**LOC100776354 (40S ribosomal protein S27) in Glycine max**

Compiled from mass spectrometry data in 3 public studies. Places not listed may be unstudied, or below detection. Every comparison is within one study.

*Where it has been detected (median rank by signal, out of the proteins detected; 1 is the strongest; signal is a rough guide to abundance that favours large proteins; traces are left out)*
- alternative protein food | rank 160 of 4300 (1 study)
- tofu | rank 190 of 1300 (1 study)
- leaf | rank 2100 of 7200 (1 study)